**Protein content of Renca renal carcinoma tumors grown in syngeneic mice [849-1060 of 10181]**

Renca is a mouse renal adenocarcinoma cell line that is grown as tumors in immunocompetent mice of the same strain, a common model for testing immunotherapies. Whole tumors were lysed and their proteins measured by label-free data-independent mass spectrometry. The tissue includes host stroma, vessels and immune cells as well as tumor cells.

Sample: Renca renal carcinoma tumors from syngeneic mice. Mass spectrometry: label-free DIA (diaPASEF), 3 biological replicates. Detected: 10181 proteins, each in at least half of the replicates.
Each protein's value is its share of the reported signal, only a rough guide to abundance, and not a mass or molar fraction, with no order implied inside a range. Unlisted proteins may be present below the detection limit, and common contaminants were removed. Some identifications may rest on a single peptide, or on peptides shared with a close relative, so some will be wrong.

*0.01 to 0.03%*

| symbol | name |
| --- | --- |
| Abce1 | ATP-binding cassette sub-family E member 1 |
| Abhd14b | Putative protein-lysine deacylase ABHD14B |
| Acaa1a | 3-ketoacyl-CoA thiolase A, peroxisomal |
| Acaa2 | 3-ketoacyl-CoA thiolase, mitochondrial |
| Acad9 | Complex I assembly factor ACAD9, mitochondrial |
| Acadvl | Very long-chain specific acyl-CoA dehydrogenase, mitochondrial |
| Acly | ATP-citrate synthase |
| Aco1 | Cytoplasmic aconitate hydratase |
| Actr1a | Alpha-centractin |
| Adh7 | All-trans-retinol dehydrogenase [NAD(+)] ADH7 |
| Agps | Alkyldihydroxyacetonephosphate synthase, peroxisomal |
| Alad | Delta-aminolevulinic acid dehydratase |
| Ap1g1 | AP-1 complex subunit gamma-1 |
| Ap2a2 | AP-2 complex subunit alpha-2 |
| Ap2s1 | AP-2 complex subunit sigma |
| Apex1 | DNA repair nuclease/redox regulator APEX1 |
| Arhgdib | Rho GDP-dissociation inhibitor 2 |
| Arhgef2 | Rho guanine nucleotide exchange factor 2 |
| Arl1 | ADP-ribosylation factor-like protein 1 |
| Arpc5l | Actin-related protein 2/3 complex subunit 5-like protein |
| Atpaf1 | ATP synthase mitochondrial F1 complex assembly factor 1 |
| Atxn10 | Ataxin-10 |
| Bak1 | Bcl-2 homologous antagonist/killer |
| Bin1 | Myc box-dependent-interacting protein 1 |
| Bst1 | ADP-ribosyl cyclase/cyclic ADP-ribose hydrolase 2 |
| Bub3 | Mitotic checkpoint protein BUB3 |
| Ca3 | Carbonic anhydrase 3 |
| Camk2b | Calcium/calmodulin-dependent protein kinase type II subunit beta |
| Camk2d | Calcium/calmodulin-dependent protein kinase type II subunit delta |
| Camp | Cathelicidin antimicrobial peptide |
| Cap2 | Adenylyl cyclase-associated protein 2 |
| Capn1 | Calpain-1 catalytic subunit |
| Caprin1 | Caprin-1 |
| Cavin1 | Caveolae-associated protein 1 |
| Cep104 | Centrosomal protein of 104 kDa |
| Chp1 | Calcineurin B homologous protein 1 |
| Chrna4 | Neuronal acetylcholine receptor subunit alpha-4 |
| Clic5 | Chloride intracellular channel protein 5 |
| Cnbp | CCHC-type zinc finger nucleic acid binding protein |
| Cog6 | Conserved oligomeric Golgi complex subunit 6 |
| Copz1 | Coatomer subunit zeta-1 |
| Coro1b | Coronin-1B |
| Coro1c | Coronin-1C |
| Cotl1 | Coactosin-like protein |
| Crat | Carnitine O-acetyltransferase |
| Crebzf | CREB/ATF bZIP transcription factor |
| Cse1l | Exportin-2 |
| Ctbp1 | C-terminal-binding protein 1 |
| Cystm1 | Cysteine-rich and transmembrane domain-containing protein 1 |
| Ddx39a | ATP-dependent RNA helicase DDX39A |
| Dhx15 | ATP-dependent RNA helicase DHX15 |
| Dnaja3 | DnaJ homolog subfamily A member 3, mitochondrial |
| Dnajc10 | DnaJ homolog subfamily C member 10 |
| Dnm2 | Dynamin-2 |
| Dnpep | Aspartyl aminopeptidase |
| Dpm1 | Dolichol-phosphate mannosyltransferase subunit 1 |
| Dstn | Destrin |
| Dync1i2 | Cytoplasmic dynein 1 intermediate chain 2 |
| Dync1li2 | Cytoplasmic dynein 1 light intermediate chain 2 |
| Dynll1 | Dynein light chain 1, cytoplasmic |
| Ebp | 3-beta-hydroxysteroid-Delta(8),Delta(7)-isomerase |
| Efhd2 | EF-hand domain-containing protein D2 |
| Ehd4 | EH domain-containing protein 4 |
| Eif1 | Eukaryotic translation initiation factor 1 |
| Eif3a | Eukaryotic translation initiation factor 3 subunit A |
| Eif3k | Eukaryotic translation initiation factor 3 subunit K |
| Eif3l | Eukaryotic translation initiation factor 3 subunit L |
| Eif4e | Eukaryotic translation initiation factor 4E |
| Eral1 | GTPase Era, mitochondrial |
| F13a1 | Coagulation factor XIII A chain |
| FAM120A | Constitutive coactivator of PPAR-gamma-like protein 1 |
| Fbln1 | Fibulin-1 |
| Fdxr | NADPH:adrenodoxin oxidoreductase, mitochondrial |
| Fis1 | Mitochondrial fission 1 protein |
| Fn1 | Fibronectin |
| G3bp1 | Ras GTPase-activating protein-binding protein 1 |
| G3bp2 | Ras GTPase-activating protein-binding protein 2 |
| Galnt2 | Polypeptide N-acetylgalactosaminyltransferase 2 |
| Gart | Trifunctional purine biosynthetic protein adenosine-3 |
| Glrx3 | Glutaredoxin-3 |
| Gmps | GMP synthase [glutamine-hydrolyzing] |
| Gnas | Guanine nucleotide-binding protein G(s) subunit alpha isoforms short |
| Gnl1 | Guanine nucleotide-binding protein-like 1 |
| Gnpda1 | Glucosamine-6-phosphate deaminase 1 |
| Gpt2 | Alanine aminotransferase 2 |
| Gpx3 | Glutathione peroxidase 3 |
| Gsdmd | Gasdermin-D |
| Gsr | Glutathione reductase, mitochondrial |
| Gtf3c4 | General transcription factor 3C polypeptide 4 |
| H1-0 | Histone H1.0 |
| H2-Ab1 | H-2 class II histocompatibility antigen, A beta chain |
| Hadh | Hydroxyacyl-coenzyme A dehydrogenase, mitochondrial |
| Hars1 | Histidine--tRNA ligase, cytoplasmic |
| Hdac1 | Histone deacetylase 1 |
| Hdgfl2 | Hepatoma-derived growth factor-related protein 2 |
| Hexb | Beta-hexosaminidase subunit beta |
| Hibadh | 3-hydroxyisobutyrate dehydrogenase, mitochondrial |
| Hpca | Neuron-specific calcium-binding protein hippocalcin |
| Iars2 | Isoleucine--tRNA ligase, mitochondrial |
| Ide | Insulin-degrading enzyme |
| Ifitm2 | Interferon-induced transmembrane protein 2 |
| Ipo4 | Importin-4 |
| Khdrbs1 | KH domain-containing, RNA-binding, signal transduction-associated protein 1 |
| Kif21a | Kinesin-like protein KIF21A |
| Kng1 | Kininogen-1 |
| Krt19 | Keratin, type I cytoskeletal 19 |
| Lamp1 | Lysosome-associated membrane glycoprotein 1 |
| Lamtor1 | Ragulator complex protein LAMTOR1 |
| Lap3 | Cytosol aminopeptidase |
| Lbr | Delta(14)-sterol reductase LBR |
| Lrp1 | Prolow-density lipoprotein receptor-related protein 1 |
| Lsm3 | U6 snRNA-associated Sm-like protein LSm3 |
| Luc7l2 | Putative RNA-binding protein Luc7-like 2 |
| M6pr | Cation-dependent mannose-6-phosphate receptor |
| Man2a1 | Alpha-mannosidase 2 |
| Map3k5 | Mitogen-activated protein kinase kinase kinase 5 |
| Mapk3 | Mitogen-activated protein kinase 3 |
| Metap2 | Methionine aminopeptidase 2 |
| Mpo | Myeloperoxidase |
| Mtatp8 | ATP synthase F(0) complex subunit 8 |
| Mug1 | Murinoglobulin-1 |
| Myadm | Myeloid-associated differentiation marker |
| Mydgf | Myeloid-derived growth factor |
| Myg1 | MYG1 exonuclease |
| Nans | N-acetylneuraminate-9-phosphate synthase |
| Ncstn | Nicastrin |
| Ndufa4 | Cytochrome c oxidase subunit NDUFA4 |
| Ndufa7 | NADH dehydrogenase [ubiquinone] 1 alpha subcomplex subunit 7 |
| Ndufb3 | NADH dehydrogenase [ubiquinone] 1 beta subcomplex subunit 3 |
| Ndufb8 | NADH dehydrogenase [ubiquinone] 1 beta subcomplex subunit 8, mitochondrial |
| Ndufb9 | NADH dehydrogenase [ubiquinone] 1 beta subcomplex subunit 9 |
| Ndufs4 | NADH dehydrogenase [ubiquinone] iron-sulfur protein 4, mitochondrial |
| Ndufs7 | NADH dehydrogenase [ubiquinone] iron-sulfur protein 7, mitochondrial |
| Nedd4 | E3 ubiquitin-protein ligase NEDD4 |
| Nes | Nestin |
| Niban1 | Protein Niban 1 |
| Nmral1 | NmrA-like family domain-containing protein 1 |
| Nop58 | Nucleolar protein 58 |
| Nsf | Vesicle-fusing ATPase |
| Nsfl1c | NSFL1 cofactor p47 |
| Nup93 | Nuclear pore complex protein Nup93 |
| Ola1 | Obg-like ATPase 1 |
| P4ha1 | Prolyl 4-hydroxylase subunit alpha-1 |
| Pccb | Propionyl-CoA carboxylase beta chain, mitochondrial |
| Pfdn2 | Prefoldin subunit 2 |
| Pgls | 6-phosphogluconolactonase |
| Pigk | GPI-anchor transamidase |
| Pmpca | Mitochondrial-processing peptidase subunit alpha |
| Pmpcb | Mitochondrial-processing peptidase subunit beta |
| Pnp | Purine nucleoside phosphorylase |
| Pon2 | Serum paraoxonase/arylesterase 2 |
| Ppp1ca | Serine/threonine-protein phosphatase PP1-alpha catalytic subunit |
| Prmt1 | Protein arginine N-methyltransferase 1 |
| Prpf8 | Pre-mRNA-processing-splicing factor 8 |
| Psmb3 | Proteasome subunit beta type-3 |
| Psmd2 | 26S proteasome non-ATPase regulatory subunit 2 |
| Psmd4 | 26S proteasome non-ATPase regulatory subunit 4 |
| Psmd5 | 26S proteasome non-ATPase regulatory subunit 5 |
| Psme2 | Proteasome activator complex subunit 2 |
| Ptprc | Receptor-type tyrosine-protein phosphatase C |
| Rab10 | Ras-related protein Rab-10 |
| Rab21 | Ras-related protein Rab-21 |
| Rangap1 | Ran GTPase-activating protein 1 |
| Rer1 | Protein RER1 |
| Rhoa | Transforming protein RhoA |
| Rida | 2-iminobutanoate/2-iminopropanoate deaminase |
| Rpl21 | Large ribosomal subunit protein eL21 |
| Rpl9 | Large ribosomal subunit protein uL6 |
| Rrbp1 | Ribosome-binding protein 1 |
| Rsl1d1 | Ribosomal L1 domain-containing protein 1 |
| Rsu1 | Ras suppressor protein 1 |
| S100a4 | Protein S100-A4 |
| Sacm1l | Phosphatidylinositol-3-phosphatase SAC1 |
| Samhd1 | Deoxynucleoside triphosphate triphosphohydrolase SAMHD1 |
| Sec13 | Protein SEC13 homolog |
| Sec31a | Protein transport protein Sec31A |
| Sec61g | Protein transport protein Sec61 subunit gamma |
| Sepsecs | O-phosphoseryl-tRNA(Sec) selenium transferase |
| Serpina1c | Alpha-1-antitrypsin 1-3 |
| Sfpq | Splicing factor, proline- and glutamine-rich |
| Sfxn3 | Sideroflexin-3 |
| Skp1 | S-phase kinase-associated protein 1 |
| Slc25a11 | Mitochondrial 2-oxoglutarate/malate carrier protein |
| Slc25a24 | Mitochondrial adenyl nucleotide antiporter SLC25A24 |
| Smurf1 | E3 ubiquitin-protein ligase SMURF1 |
| Snrpa | U1 small nuclear ribonucleoprotein A |
| Snrpa1 | U2 small nuclear ribonucleoprotein A' |
| Snrpd1 | Small nuclear ribonucleoprotein Sm D1 |
| Snx3 | Sorting nexin-3 |
| Spcs3 | Signal peptidase complex subunit 3 |
| Sptbn1 | Spectrin beta chain, non-erythrocytic 1 |
| Sqstm1 | Sequestosome-1 |
| Srsf2 | Serine/arginine-rich splicing factor 2 |
| Sucla2 | Succinate--CoA ligase [ADP-forming] subunit beta, mitochondrial |
| Syt5 | Synaptotagmin-5 |
| Tagln3 | Transgelin-3 |
| Tent4b | Terminal nucleotidyltransferase 4B |
| Tnpo2 | Transportin-2 |
| Top1 | DNA topoisomerase 1 |
| Tor1aip1 | Torsin-1A-interacting protein 1 |
| Tpp2 | Tripeptidyl-peptidase 2 |
| Tspan8 | Tetraspanin-8 |
| Ttll12 | Tubulin--tyrosine ligase-like protein 12 |
| Ttr | Transthyretin |
| Tuba1c | Tubulin alpha-1C chain |
| Tubb6 | Tubulin beta-6 chain |
| Ube2m | NEDD8-conjugating enzyme Ubc12 |
| Ush1c | Harmonin |
| Vav1 | Proto-oncogene vav |
| Vta1 | Vacuolar protein sorting-associated protein VTA1 homolog |
| Xpnpep1 | Xaa-Pro aminopeptidase 1 |
| Znrf3 | E3 ubiquitin-protein ligase ZNRF3 |